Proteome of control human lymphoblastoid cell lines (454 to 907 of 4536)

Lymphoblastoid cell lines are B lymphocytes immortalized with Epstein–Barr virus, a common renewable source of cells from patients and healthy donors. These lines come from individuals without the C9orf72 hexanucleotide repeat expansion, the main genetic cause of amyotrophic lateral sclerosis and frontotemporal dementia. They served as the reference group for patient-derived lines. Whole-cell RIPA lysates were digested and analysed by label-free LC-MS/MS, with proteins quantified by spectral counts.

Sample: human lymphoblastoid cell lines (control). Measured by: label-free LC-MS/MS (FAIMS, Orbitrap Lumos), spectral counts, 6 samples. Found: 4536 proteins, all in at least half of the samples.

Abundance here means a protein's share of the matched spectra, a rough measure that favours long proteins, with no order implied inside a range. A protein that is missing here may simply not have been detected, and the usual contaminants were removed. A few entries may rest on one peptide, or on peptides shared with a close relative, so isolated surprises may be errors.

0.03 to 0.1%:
* ABCE1
* ABCF2
* ACAA2
* ACAD9
* ACADM
* ACAT1
* ACAT2
* ACIN1
* ACSL1
* ACTR1A
* ADD1
* ADK
* ADSL
* AGL
* AGPS
* AHCY
* AHSA1
* AIFM1
* AIMP1
* AIP
* AK2
* AKR1A1
* ALDH2
* ANKRD44
* ANP32A
* ANXA11
* ANXA5
* ANXA7
* AP1G1
* AP3D1
* APEH
* APEX1
* API5
* ARF1
* ARHGAP1
* ARHGAP45
* ARHGDIA
* ARPC1B
* ASNS
* ATP13A1
* ATP5F1C
* ATP6V1B2
* ATXN10
* BCLAF1
* BTK
* BUB3
* BZW1
* CALM1
* CALU
* CAPZA1
* CAPZB
* CARS1
* CAST
* CCDC47
* CCDC88B
* CD2AP
* CD74
* CDC37
* CDC42
* CDC5L
* CDK1
* CDK11B
* CDKN2AIP
* CDV3
* CHORDC1
* CKAP4
* CLASP1
* CLIC1
* CLIP2
* CLPX
* CLUH
* CMTR1
* CNN2
* COPS3
* COPS4
* CORO1C
* CORO7
* COTL1
* CPSF1
* CPSF3
* CPT2
* CRYZ
* CS
* CSNK2A1
* CTBP1
* CUL1
* CUL2
* CUL3
* CUL4A
* CUL4B
* CYP51A1
* DCPS
* DCTN2
* DDOST
* DDX19A
* DDX23
* DDX6
* DECR1
* DHX30
* DIS3
* DKC1
* DLAT
* DLD
* DNAJA1
* DNAJC13
* DNAJC8
* DOCK10
* DPYSL2
* DRG1
* DST
* DTYMK
* DUT
* ECHS1
* EEF1D
* EHD4
* EIF2A
* EIF2AK2
* EIF3E
* EIF3F
* EIF3G
* EIF3H
* EIF3I
* EIF4A3
* EIF5A
* EMC1
* EML4
* ENO2
* ERO1A
* ERP29
* ERP44
* ETF1
* ETFA
* ETFB
* EVL
* EXOSC10
* FAM114A2
* FARSA
* FDFT1
* FDXR
* FEN1
* FLNB
* FUBP3
* G3BP1
* G6PD
* GATAD2A
* GATM
* GBE1
* GBP1
* GEMIN5
* GFM1
* GLOD4
* GLRX3
* GLS
* GNAI2
* GNB1
* GOLGA3
* GOT2
* GPD2
* GPS1
* GRHPR
* GRK2
* GSTO1
* GSTP1
* GTPBP4
* H1-2
* HDAC1
* HDGF
* HLA-A
* HLA-C
* HLA-DRA
* HNRNPA3
* HNRNPC
* HNRNPH1
* HNRNPR
* HNRNPUL1
* HNRNPUL2
* HP1BP3
* HPRT1
* HSD17B10
* HSPA1A
* HSPE1
* ICAM1
* IDH1
* IDH3A
* IFIH1
* IFIT1
* IFIT3
* IL4I1
* ILF2
* INTS3
* IPO7
* IPO9
* IQGAP2
* IRAG2
* IRF4
* KPNA2
* LASP1
* LBR
* LETM1
* LGALS1
* LIG1
* LIMA1
* LRRC40
* LSP1
* LSS
* LY75
* MANF
* MAPK1
* MAPRE1
* MARCKS
* MAT2A
* MCCC1
* MDH1
* MMS19
* MOGS
* MRE11
* MTA2
* MTHFD1L
* MYCBP2
* MYH10
* MYL12A/MYL12B
* MYO1C
* MYO9B
* NAA10
* NAGK
* NAP1L1
* NAP1L4
* NARS1
* NCAPG
* NCAPH
* NCBP1
* NCF1B/NCF1C/NCF1
* NDUFA9
* NDUFS1
* NDUFS2
* NDUFV1
* NEK9
* NFKB2
* NIT2
* NME2
* NOMO1
* NOP56
* NOP58
* NPLOC4
* NRDC
* NT5DC1
* NUCB1
* NUDT21
* NUP107
* NUP133
* NUP50
* OGA
* OGT
* OLA1
* OSBP
* P4HA1
* PAK2
* PARK7
* PARP14
* PCM1
* PCMT1
* PCNA
* PDCD4
* PDHA1
* PDS5A
* PEBP1
* PFKM
* PGLS
* PGM2
* PHGDH
* PIK3CD
* PIP4K2A
* PITPNB
* PITRM1
* PLAA
* PML
* PNN
* PNP
* PNPT1
* POLD1
* POLR1A
* POLR2B
* POP1
* POR
* PPA2
* PPIB
* PPID
* PPM1G
* PPP1CA
* PPP1R12A
* PPP1R7
* PPP2R2A
* PPP6R1
* PPP6R3
* PRDX6
* PRKCD
* PRKCSH
* PRPF19
* PRPF3
* PRPS2
* PRPSAP2
* PSAT1
* PSMA4
* PSMA7
* PSMC1
* PSMC3
* PSMC4
* PSMC6
* PSMD12
* PSMD6
* PSMD7
* PSME3
* PTCD3
* PTPN1
* PTPN11
* PUF60
* PYGB
* RAB11B
* RAB1A
* RAB3GAP1
* RAB7A
* RABGAP1L
* RAD23B
* RB1
* RBBP4
* RBM14
* RBM25
* RBM39
* RBM4
* RCC1
* RCC2
* RFC3
* RFC5
* RFTN1
* RIF1
* RNH1
* RNPEP
* RO60
* ROCK1
* RPL10
* RPL13
* RPL17
* RPL23A
* RPL5
* RPL8
* RPL9
* RPLP0
* RPLP2
* RPS10
* RPS11
* RPS15A
* RPS16
* RPS17
* RPS2
* RPS21
* RPS27A
* RPS4X
* RPS5
* RPS6
* RPS8
* RPS9
* RRM2
* RRP12
* RRP1B
* RSL1D1
* SAE1
* SAFB
* SART1
* SCFD1
* SEC16A
* SEC23A
* SEC24A
* SEC24C
* SEPTIN2
* SET
* SF1
* SF3A1
* SF3A3
* SFXN1
* SH3BP1
* SLC3A2
* SMARCA2
* SMARCA4
* SMARCC2
* SMS
* SNX2
* SNX5
* SQOR
* SRC
* SRM
* SRP54
* SRPRA
* SRSF1
* SSRP1
* STAT5A
* STAU1
* STK10
* STMN1
* STOML2
* STRBP
* STXBP2
* SUB1
* SUCLG2
* SUGT1
* SYK
* SYMPK
* SYNE2
* TAGLN2
* TAOK3
* TAP2
* TBCA
* TES
* THOP1
* TIMM44
* TMOD3
* TNPO3
* TOMM70
* TRIP10
* TRIP12
* TRMT10C
* TSR1
* TTLL12
* TUBG1
* TXLNA
* TXNRD1
* TYMP
* TYMS
* U2SURP
* UBTF
* UCHL3
* UCHL5
* UFL1
* UGDH
* UGP2
* UMPS
* UNC45A
* UQCRC1
* UQCRC2
* VASP
* VAV1
* WAS
* WBP11
* WDHD1
* WIPF1
* WNK1
* XPO5
* XPO7
* XRN2
* YBX1
* YLPM1
* YWHAG
* YWHAH
* ZC3HAV1
* ZRANB2